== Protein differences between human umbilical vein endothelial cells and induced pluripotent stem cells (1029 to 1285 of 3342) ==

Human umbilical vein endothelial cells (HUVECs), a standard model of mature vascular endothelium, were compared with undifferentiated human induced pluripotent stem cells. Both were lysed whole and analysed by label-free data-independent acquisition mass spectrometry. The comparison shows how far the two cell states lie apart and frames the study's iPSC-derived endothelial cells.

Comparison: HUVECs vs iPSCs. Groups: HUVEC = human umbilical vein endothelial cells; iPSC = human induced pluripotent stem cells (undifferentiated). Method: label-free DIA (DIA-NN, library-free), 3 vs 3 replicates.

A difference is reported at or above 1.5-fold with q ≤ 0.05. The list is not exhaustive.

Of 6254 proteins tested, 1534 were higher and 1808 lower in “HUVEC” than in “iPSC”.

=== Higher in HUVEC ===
- EML3, Echinoderm microtubule-associated protein-like 3 [Q32P44] | 6.9×, 3/3 agree
- PDLIM5, PDZ and LIM domain protein 5 [Q96HC4] | 6.9×, 3/3 agree
- PML, Protein PML [P29590] | 6.9×, 3/3 agree
- RAB27A, Ras-related protein Rab-27A [P51159] | 6.9×, 3/3 agree
- FCHO2, F-BAR domain only protein 2 [Q0JRZ9] | 6.9×, 3/3 agree
- HSPA12A, Heat shock 70 kDa protein 12A [O43301] | 6.9×, 3/3 agree
- TAP1, Antigen peptide transporter 1 [Q03518] | 6.9×, 3/3 agree
- TAP2, Antigen peptide transporter 2 [Q03519] | 6.8×, 3/3 agree
- NEK7, Serine/threonine-protein kinase Nek7 [Q8TDX7] | 6.8×, 3/3 agree
- H6PD, GDH/6PGL endoplasmic bifunctional protein [O95479] | 6.8×, 3/3 agree
- TP53I3, Quinone oxidoreductase PIG3 [Q53FA7] | 6.8×, 3/3 agree
- CTSZ, Cathepsin Z [Q9UBR2] | 6.8×, 3/3 agree
- NES, Nestin [P48681] | 6.8×, 3/3 agree
- HELZ2, 3'-5' exoribonuclease HELZ2 [Q9BYK8] | 6.8×, 3/3 agree
- SAMHD1, Deoxynucleoside triphosphate triphosphohydrolase SAMHD1 [Q9Y3Z3] | 6.8×, 3/3 agree
- ELOVL1, Very long chain fatty acid elongase 1 [Q9BW60] | 6.8×, 3/3 agree
- GSDME, Gasdermin-E [O60443] | 6.8×, 3/3 agree
- STAT6, Signal transducer and activator of transcription 6 [P42226] | 6.7×, 3/3 agree
- MYO1C, Unconventional myosin-Ic [O00159] | 6.7×, 3/3 agree
- BPGM, Bisphosphoglycerate mutase [P07738] | 6.7×, 3/3 agree
- TOM1L2, TOM1-like protein 2 [Q6ZVM7] | 6.6×, 3/3 agree
- DGKA, Diacylglycerol kinase alpha [P23743] | 6.6×, 3/3 agree
- BORCS5, BLOC-1-related complex subunit 5 [Q969J3] | 6.6×, 3/3 agree
- TRIM25, E3 ubiquitin/ISG15 ligase TRIM25 [Q14258] | 6.6×, 3/3 agree
- SRGAP1, SLIT-ROBO Rho GTPase-activating protein 1 [Q7Z6B7] | 6.5×, 3/3 agree
- MARVELD1, MARVEL domain-containing protein 1 [Q9BSK0] | 6.5×, 3/3 agree
- SNX3, Sorting nexin-3 [O60493] | 6.5×, 3/3 agree
- Q6ZSR9, Uncharacterized protein FLJ45252 | 6.5×, 3/3 agree
- HSPG2, Basement membrane-specific heparan sulfate proteoglycan core protein [P98160] | 6.5×, 3/3 agree
- STIM1, Stromal interaction molecule 1 [Q13586] | 6.5×, 3/3 agree
- RANBP6, Ran-binding protein 6 [O60518] | 6.5×, 3/3 agree
- CASP8AP2, CASP8-associated protein 2 [Q9UKL3] | 6.4×, 3/3 agree
- MAP1A, Microtubule-associated protein 1A [P78559] | 6.4×, 3/3 agree
- PON2, Serum paraoxonase/arylesterase 2 [Q15165] | 6.4×, 3/3 agree
- ABCD1, ATP-binding cassette sub-family D member 1 [P33897] | 6.4×, 3/3 agree
- ALDH1A2, Retinal dehydrogenase 2 [O94788] | 6.4×, 3/3 agree
- FLNB, Filamin-B [O75369] | 6.4×, 3/3 agree
- DOCK6, Dedicator of cytokinesis protein 6 [Q96HP0] | 6.4×, 3/3 agree
- MICOS13, MICOS complex subunit MIC13 [Q5XKP0] | 6.4×, 3/3 agree
- SNTB2, Beta-2-syntrophin [Q13425] | 6.4×, 3/3 agree
- RAPH1, Ras-associated and pleckstrin homology domains-containing protein 1 [Q70E73] | 6.4×, 3/3 agree
- PLOD1, Procollagen-lysine,2-oxoglutarate 5-dioxygenase 1 [Q02809] | 6.3×, 3/3 agree
- ZDHHC13, Palmitoyltransferase ZDHHC13 [Q8IUH4] | 6.3×, 3/3 agree
- GSTK1, Glutathione S-transferase kappa 1 [Q9Y2Q3] | 6.3×, 3/3 agree
- SMAD1, Mothers against decapentaplegic homolog 1 [Q15797] | 6.3×, 3/3 agree
- DOCK4, Dedicator of cytokinesis protein 4 [Q8N1I0] | 6.3×, 3/3 agree
- UBE2J1, Ubiquitin-conjugating enzyme E2 J1 [Q9Y385] | 6.3×, 3/3 agree
- SH3GLB1, Endophilin-B1 [Q9Y371] | 6.3×, 3/3 agree
- ARHGDIA, Rho GDP-dissociation inhibitor 1 [P52565] | 6.3×, 3/3 agree
- LOXL2, Lysyl oxidase homolog 2 [Q9Y4K0] | 6.3×, 3/3 agree
- PFKP, ATP-dependent 6-phosphofructokinase, platelet type [Q01813] | 6.3×, 3/3 agree
- GAS2L1, GAS2-like protein 1 [Q99501] | 6.3×, 3/3 agree
- FBLIM1, Filamin-binding LIM protein 1 [Q8WUP2] | 6.2×, 3/3 agree
- PAM, Peptidyl-glycine alpha-amidating monooxygenase [P19021] | 6.2×, 3/3 agree
- FITM2, Acyl-coenzyme A diphosphatase FITM2 [Q8N6M3] | 6.2×, 2/2 agree
- MIDEAS, Mitotic deacetylase-associated SANT domain protein [Q6PJG2] | 6.2×, 3/3 agree
- PLEKHO2, Pleckstrin homology domain-containing family O member 2 [Q8TD55] | 6.2×, 3/3 agree
- CAMK2D, Calcium/calmodulin-dependent protein kinase type II subunit delta [Q13557] | 6.2×, 3/3 agree
- IAH1, Isoamyl acetate-hydrolyzing esterase 1 homolog [Q2TAA2] | 6.2×, 3/3 agree
- MYL12B/MYL12A, Myosin regulatory light chain 12B [O14950] | 6.2×, 3/3 agree
- LGALS3, Galectin-3 [P17931] | 6.2×, 3/3 agree
- HECTD3, E3 ubiquitin-protein ligase HECTD3 [Q5T447] | 6.1×, 3/3 agree
- HTRA1, Serine protease HTRA1 [Q92743] | 6.1×, 3/3 agree
- MYO5C/MYO5A, Unconventional myosin-Vc [Q9NQX4] | 6.1×, 3/3 agree
- MAPK12, Mitogen-activated protein kinase 12 [P53778] | 6.1×, 3/3 agree
- CMPK1, UMP-CMP kinase [P30085] | 6.1×, 3/3 agree
- KIAA1191, Putative monooxygenase p33MONOX [Q96A73] | 6.1×, 2/2 agree
- CTSA, Lysosomal protective protein [P10619] | 6.1×, 3/3 agree
- ITGAV, Integrin alpha-V [P06756] | 6.1×, 3/3 agree
- TRIO, Triple functional domain protein [O75962] | 6.1×, 3/3 agree
- RNH1, Ribonuclease inhibitor [P13489] | 6×, 3/3 agree
- FHL1, Four and a half LIM domains protein 1 [Q13642] | 6×, 3/3 agree
- RRAS, Ras-related protein R-Ras [P10301] | 6×, 3/3 agree
- TEK, Angiopoietin-1 receptor [Q02763] | 6×, 3/3 agree
- CKAP4, Cytoskeleton-associated protein 4 [Q07065] | 6×, 3/3 agree
- NPEPL1, Probable aminopeptidase NPEPL1 [Q8NDH3] | 6×, 3/3 agree
- AGFG2, Arf-GAP domain and FG repeat-containing protein 2 [O95081] | 5.9×, 3/3 agree
- LYSMD3, LysM and putative peptidoglycan-binding domain-containing protein 3 [Q7Z3D4] | 5.9×, 3/3 agree
- KRIT1, Krev interaction trapped protein 1 [O00522] | 5.9×, 3/3 agree
- PRKAA1, 5'-AMP-activated protein kinase catalytic subunit alpha-1 [Q13131] | 5.9×, 3/3 agree
- P4HA2, Prolyl 4-hydroxylase subunit alpha-2 [O15460] | 5.9×, 3/3 agree
- ACE, Angiotensin-converting enzyme [P12821] | 5.9×, 3/3 agree
- ABHD14B, Putative protein-lysine deacylase ABHD14B [Q96IU4] | 5.9×, 3/3 agree
- CLIP1, CAP-Gly domain-containing linker protein 1 [P30622] | 5.9×, 3/3 agree
- TBC1D20, TBC1 domain family member 20 [Q96BZ9] | 5.8×, 3/3 agree
- KLHL4, Kelch-like protein 4 [Q9C0H6] | 5.8×, 3/3 agree

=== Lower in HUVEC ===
- MYO1B, Unconventional myosin-Ib [O43795] | 5.3×, 3/3 agree
- PHF12, PHD finger protein 12 [Q96QT6] | 5.3×, 2/2 agree
- ZCCHC3, Zinc finger CCHC domain-containing protein 3 [Q9NUD5] | 5.2×, 3/3 agree
- CHD3/CHD4, Chromodomain-helicase-DNA-binding protein 3 [Q12873] | 5.2×, 3/3 agree
- AGTPBP1, Cytosolic carboxypeptidase 1 [Q9UPW5] | 5.2×, 3/3 agree
- STXBP2, Syntaxin-binding protein 2 [Q15833] | 5.2×, 3/3 agree
- MYO3B, Myosin-IIIb [Q8WXR4] | 5.2×, 3/3 agree
- ORC4, Origin recognition complex subunit 4 [O43929] | 5.2×, 3/3 agree
- MGA, MAX gene-associated protein [Q8IWI9] | 5.2×, 2/2 agree
- ARMCX2, Armadillo repeat-containing X-linked protein 2 [Q7L311] | 5.2×, 3/3 agree
- KAT5, Histone acetyltransferase KAT5 [Q92993] | 5.2×, 2/2 agree
- SPIN1, Spindlin-1 [Q9Y657] | 5.2×, 2/2 agree
- FGFR1, Fibroblast growth factor receptor 1 [P11362] | 5.2×, 2/2 agree
- GNL3L, Guanine nucleotide-binding protein-like 3-like protein [Q9NVN8] | 5.2×, 3/3 agree
- SMC3, Structural maintenance of chromosomes protein 3 [Q9UQE7] | 5.1×, 3/3 agree
- SAFB, Scaffold attachment factor B1 [Q15424] | 5.1×, 3/3 agree
- ACSS3, Acyl-CoA synthetase short-chain family member 3, mitochondrial [Q9H6R3] | 5.1×, 3/3 agree
- KIN, DNA/RNA-binding protein KIN17 [O60870] | 5.1×, 3/3 agree
- DDX54, ATP-dependent RNA helicase DDX54 [Q8TDD1] | 5.1×, 3/3 agree
- SMC4, Structural maintenance of chromosomes protein 4 [Q9NTJ3] | 5.1×, 3/3 agree
- CHD1, Chromodomain-helicase-DNA-binding protein 1 [O14646] | 5.1×, 3/3 agree
- NR2F6, Nuclear receptor subfamily 2 group F member 6 [P10588] | 5.1×, 3/3 agree
- LIG1, DNA ligase 1 [P18858] | 5.1×, 3/3 agree
- DMAP1, DNA methyltransferase 1-associated protein 1 [Q9NPF5] | 5.1×, 3/3 agree
- ALG6, Dolichyl pyrophosphate Man9GlcNAc2 alpha-1,3-glucosyltransferase [Q9Y672] | 5.1×, 3/3 agree
- DLGAP5, Disks large-associated protein 5 [Q15398] | 5×, 3/3 agree
- HEATR1, HEAT repeat-containing protein 1 [Q9H583] | 5×, 3/3 agree
- ALKBH5, RNA demethylase ALKBH5 [Q6P6C2] | 5×, 3/3 agree
- USP28, Ubiquitin carboxyl-terminal hydrolase 28 [Q96RU2] | 5×, 3/3 agree
- NOL10, Nucleolar protein 10 [Q9BSC4] | 5×, 3/3 agree
- MYH10, Myosin-10 [P35580] | 5×, 3/3 agree
- SLC25A26, Mitochondrial S-adenosylmethionine carrier protein [Q70HW3] | 5×, 3/3 agree
- ATP2B1, Plasma membrane calcium-transporting ATPase 1 [P20020] | 5×, 3/3 agree
- CCNL2, Cyclin-L2 [Q96S94] | 5×, 2/2 agree
- KAT6A, Histone acetyltransferase KAT6A [Q92794] | 5×, 2/2 agree
- SMC1A, Structural maintenance of chromosomes protein 1A [Q14683] | 5×, 3/3 agree
- ZNF423, Zinc finger protein 423 [Q2M1K9] | 5×, 2/2 agree
- DDX47, Probable ATP-dependent RNA helicase DDX47 [Q9H0S4] | 5×, 3/3 agree
- RRP12, RRP12-like protein [Q5JTH9] | 4.9×, 3/3 agree
- NBEA, Neurobeachin [Q8NFP9] | 4.9×, 3/3 agree
- PGRMC1, Membrane-associated progesterone receptor component 1 [O00264] | 4.9×, 3/3 agree
- LPA, Apolipoprotein(a) [P08519] | 4.9×, 2/2 agree
- DEK, Protein DEK [P35659] | 4.9×, 3/3 agree
- DNMT1, DNA (cytosine-5)-methyltransferase 1 [P26358] | 4.9×, 3/3 agree
- BRD3, Bromodomain-containing protein 3 [Q15059] | 4.9×, 3/3 agree
- TRRAP, Transformation/transcription domain-associated protein [Q9Y4A5] | 4.9×, 3/3 agree
- PARP2, Poly [ADP-ribose] polymerase 2 [Q9UGN5] | 4.9×, 2/2 agree
- NOL11, Nucleolar protein 11 [Q9H8H0] | 4.9×, 3/3 agree
- SMC5, Structural maintenance of chromosomes protein 5 [Q8IY18] | 4.9×, 3/3 agree
- RBM4B/RBM4, RNA-binding protein 4B [Q9BQ04] | 4.8×, 3/3 agree
- H1-2, Histone H1.2 [P16403] | 4.8×, 3/3 agree
- ORC5, Origin recognition complex subunit 5 [O43913] | 4.8×, 3/3 agree
- UBTF, Nucleolar transcription factor 1 [P17480] | 4.8×, 3/3 agree
- NDC80, Kinetochore protein NDC80 homolog [O14777] | 4.8×, 2/2 agree
- ADGB, Androglobin [Q8N7X0] | 4.8×, 2/2 agree
- ALDH1B1, Aldehyde dehydrogenase X, mitochondrial [P30837] | 4.8×, 3/3 agree
- GINS1, DNA replication complex GINS protein PSF1 [Q14691] | 4.8×, 3/3 agree
- COPG2, Coatomer subunit gamma-2 [Q9UBF2] | 4.8×, 3/3 agree
- KMT2A, Histone-lysine N-methyltransferase 2A [Q03164] | 4.8×, 3/3 agree
- TEX10, Testis-expressed protein 10 [Q9NXF1] | 4.8×, 3/3 agree
- SQLE, Squalene monooxygenase [Q14534] | 4.8×, 3/3 agree
- MORF4L2/MORF4L1, Mortality factor 4-like protein 2 [Q15014] | 4.8×, 3/3 agree
- NOC2L, Nucleolar complex protein 2 homolog [Q9Y3T9] | 4.8×, 3/3 agree
- SAP30, Histone deacetylase complex subunit SAP30 [O75446] | 4.8×, 3/3 agree
- ZWILCH, Protein zwilch homolog [Q9H900] | 4.8×, 3/3 agree
- SLC29A3, Equilibrative nucleoside transporter 3 [Q9BZD2] | 4.8×, 3/3 agree
- LEO1, RNA polymerase-associated protein LEO1 [Q8WVC0] | 4.8×, 3/3 agree
- AAAS, Aladin [Q9NRG9] | 4.7×, 3/3 agree
- AEBP2, Zinc finger protein AEBP2 [Q6ZN18] | 4.7×, 2/2 agree
- CHD4, Chromodomain-helicase-DNA-binding protein 4 [Q14839] | 4.7×, 3/3 agree
- CCDC134, Coiled-coil domain-containing protein 134 [Q9H6E4] | 4.7×, 3/3 agree
- THOC5, THO complex subunit 5 [Q13769] | 4.7×, 3/3 agree
- CIT, Citron Rho-interacting kinase [O14578] | 4.7×, 3/3 agree
- DDX21, Nucleolar RNA helicase 2 [Q9NR30] | 4.7×, 3/3 agree
- SUGP2, SURP and G-patch domain-containing protein 2 [Q8IX01] | 4.7×, 3/3 agree
- KIF4A, Chromosome-associated kinesin KIF4A [O95239] | 4.7×, 3/3 agree
- ESF1, ESF1 homolog [Q9H501] | 4.7×, 3/3 agree
- EML4, Echinoderm microtubule-associated protein-like 4 [Q9HC35] | 4.7×, 3/3 agree
- RPS19BP1, Active regulator of SIRT1 [Q86WX3] | 4.7×, 3/3 agree
- NUDT1, Oxidized purine nucleoside triphosphate hydrolase [P36639] | 4.7×, 3/3 agree
- RFC5, Replication factor C subunit 5 [P40937] | 4.7×, 3/3 agree
- ZFC3H1, Zinc finger C3H1 domain-containing protein [O60293] | 4.7×, 3/3 agree
- HDAC2, Histone deacetylase 2 [Q92769] | 4.7×, 3/3 agree
- SLC3A2, Amino acid transporter heavy chain SLC3A2 [P08195] | 4.7×, 3/3 agree
- SELENOH, Selenoprotein H [Q8IZQ5] | 4.7×, 3/3 agree

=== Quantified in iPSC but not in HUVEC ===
- E2F6, Transcription factor E2F6 [O75461] | 3/3 replicates
- DIAPH3, Protein diaphanous homolog 3 [Q9NSV4] | 3/3 replicates
- LRRC4B, Leucine-rich repeat-containing protein 4B [Q9NT99] | 3/3 replicates
- LINGO1, Leucine-rich repeat and immunoglobulin-like domain-containing nogo receptor-interacting protein 1 [Q96FE5] | 3/3 replicates
- ZIC3/ZIC2/ZIC5, Zinc finger protein ZIC 3 [O60481] | 3/3 replicates
- RIPOR2, Rho family-interacting cell polarization regulator 2 [Q9Y4F9] | 3/3 replicates
- TSTD2, Thiosulfate sulfurtransferase/rhodanese-like domain-containing protein 2 [Q5T7W7] | 3/3 replicates
- FAM83D, Protein FAM83D [Q9H4H8] | 3/3 replicates
- UBE2C, Ubiquitin-conjugating enzyme E2 C [O00762] | 3/3 replicates
- HMMR, Hyaluronan mediated motility receptor [O75330] | 3/3 replicates
- SLC27A6, Long-chain fatty acid transport protein 6 [Q9Y2P4] | 3/3 replicates
- PLCG2, 1-phosphatidylinositol 4,5-bisphosphate phosphodiesterase gamma-2 [P16885] | 3/3 replicates
- RAD54B, DNA repair and recombination protein RAD54B [Q9Y620] | 3/3 replicates
- ATP1A3, Sodium/potassium-transporting ATPase subunit alpha-3 [P13637] | 3/3 replicates
- ZNF292, Zinc finger protein 292 [O60281] | 3/3 replicates
- NOS1AP, Carboxyl-terminal PDZ ligand of neuronal nitric oxide synthase protein [O75052] | 3/3 replicates
- USP44, Ubiquitin carboxyl-terminal hydrolase 44 [Q9H0E7] | 3/3 replicates
- CENPO, Centromere protein O [Q9BU64] | 3/3 replicates
- CDC7, Cell division cycle 7-related protein kinase [O00311] | 3/3 replicates
- DESI2, Deubiquitinase DESI2 [Q9BSY9] | 3/3 replicates
- PPM1E, Protein phosphatase 1E [Q8WY54] | 3/3 replicates
- TOPORS, E3 ubiquitin-protein ligase Topors [Q9NS56] | 3/3 replicates
- ARL5A, ADP-ribosylation factor-like protein 5A [Q9Y689] | 3/3 replicates
- PPP1R9A, Neurabin-1 [Q9ULJ8] | 3/3 replicates
- INA, Alpha-internexin [Q16352] | 3/3 replicates
- TEAD1, Transcriptional enhancer factor TEF-1 [P28347] | 3/3 replicates
- ZNF768, Zinc finger protein 768 [Q9H5H4] | 3/3 replicates
- ACVR1B/TGFBR1, Activin receptor type-1B [P36896] | 3/3 replicates
- FAM169A, Soluble lamin-associated protein of 75 kDa [Q9Y6X4] | 3/3 replicates
- CENPH, Centromere protein H [Q9H3R5] | 3/3 replicates
- ZNF121, Zinc finger protein 121 [P58317] | 3/3 replicates
- MBD4, Methyl-CpG-binding domain protein 4 [O95243] | 3/3 replicates
- TET1, Methylcytosine dioxygenase TET1 [Q8NFU7] | 3/3 replicates
- SUV39H1, Histone-lysine N-methyltransferase SUV39H1 [O43463] | 3/3 replicates
- COL1A2, Collagen alpha-2(I) chain [P08123] | 3/3 replicates
- ZNF761, Zinc finger protein 761 [Q86XN6] | 3/3 replicates
- SYT2, Synaptotagmin-2 [Q8N9I0] | 3/3 replicates
- TFAP2C, Transcription factor AP-2 gamma [Q92754] | 3/3 replicates
- FOXRED2, FAD-dependent oxidoreductase domain-containing protein 2 [Q8IWF2] | 3/3 replicates
- PGAP4, GPI-N-acetylgalactosamine transferase PGAP4 [Q9BRR3] | 3/3 replicates
- CERS6, Ceramide synthase 6 [Q6ZMG9] | 3/3 replicates
- KBTBD8, Kelch repeat and BTB domain-containing protein 8 [Q8NFY9] | 3/3 replicates
- RAB3C, Ras-related protein Rab-3C [Q96E17] | 3/3 replicates
- ESPL1, Separin [Q14674] | 3/3 replicates
- GMNN, Geminin [O75496] | 3/3 replicates
- PRTFDC1, Phosphoribosyltransferase domain-containing protein 1 [Q9NRG1] | 3/3 replicates
- OGDHL, 2-oxoglutarate dehydrogenase-like, mitochondrial [Q9ULD0] | 3/3 replicates
- SEMA5A/SEMA5B, Semaphorin-5A [Q13591] | 3/3 replicates
- ZSCAN21, Zinc finger and SCAN domain-containing protein 21 [Q9Y5A6] | 3/3 replicates
- GALNT17, Polypeptide N-acetylgalactosaminyltransferase 17 [Q6IS24] | 3/3 replicates
- SEMA4D, Semaphorin-4D [Q92854] | 3/3 replicates
- ATP2A3, Sarcoplasmic/endoplasmic reticulum calcium ATPase 3 [Q93084] | 3/3 replicates
- TRIM2, Tripartite motif-containing protein 2 [Q9C040] | 3/3 replicates
- PLEKHA7, Pleckstrin homology domain-containing family A member 7 [Q6IQ23] | 3/3 replicates
- HASPIN, Serine/threonine-protein kinase haspin [Q8TF76] | 3/3 replicates
- ARHGAP32, Rho GTPase-activating protein 32 [A7KAX9] | 3/3 replicates
- YAP1, Transcriptional coactivator YAP1 [P46937] | 3/3 replicates
- BRPF1/BRPF3, Peregrin [P55201] | 3/3 replicates
- TOM1L1, TOM1-like protein 1 [O75674] | 3/3 replicates
- FABP7, Fatty acid-binding protein, brain [O15540] | 3/3 replicates
- ARHGAP11A, Rho GTPase-activating protein 11A [Q6P4F7] | 3/3 replicates
- SLC7A2, Cationic amino acid transporter 2 [P52569] | 3/3 replicates
- DTNB, Dystrobrevin beta [O60941] | 3/3 replicates
- AS3MT, Arsenite methyltransferase [Q9HBK9] | 3/3 replicates
- TXNDC16, Thioredoxin domain-containing protein 16 [Q9P2K2] | 3/3 replicates
- BMPR1A, Bone morphogenetic protein receptor type-1A [P36894] | 3/3 replicates
- JAM2, Junctional adhesion molecule B [P57087] | 3/3 replicates
- PARD6G/PARD6B, Partitioning defective 6 homolog gamma [Q9BYG4] | 3/3 replicates
- MTRR, Methionine synthase reductase [Q9UBK8] | 3/3 replicates
- HIRIP3, HIRA-interacting protein 3 [Q9BW71] | 3/3 replicates
- MPP7, MAGUK p55 subfamily member 7 [Q5T2T1] | 3/3 replicates
- FAAH, Fatty-acid amide hydrolase 1 [O00519] | 3/3 replicates
- SLC6A8, Sodium- and chloride-dependent creatine transporter 1 [P48029] | 3/3 replicates
- AFF1, AF4/FMR2 family member 1 [P51825] | 3/3 replicates
- MREG, Melanoregulin [Q8N565] | 3/3 replicates
- CNMD, Leukocyte cell-derived chemotaxin 1 [O75829] | 3/3 replicates
- SHANK2, SH3 and multiple ankyrin repeat domains protein 2 [Q9UPX8] | 3/3 replicates
- ESRP2, Epithelial splicing regulatory protein 2 [Q9H6T0] | 3/3 replicates
- LZTS1, Leucine zipper putative tumor suppressor 1 [Q9Y250] | 3/3 replicates
- PHYH, Phytanoyl-CoA dioxygenase, peroxisomal [O14832] | 3/3 replicates
- PNMA8A, Paraneoplastic antigen-like protein 8A [Q86V59] | 3/3 replicates
- NOTCH3, Neurogenic locus notch homolog protein 3 [Q9UM47] | 3/3 replicates
- IQCB1, IQ calmodulin-binding motif-containing protein 1 [Q15051] | 3/3 replicates
- GTF2IRD1, General transcription factor II-I repeat domain-containing protein 1 [Q9UHL9] | 3/3 replicates
- PYGM, Glycogen phosphorylase, muscle form [P11217] | 3/3 replicates
- LDHD, Probable D-lactate dehydrogenase, mitochondrial [Q86WU2] | 3/3 replicates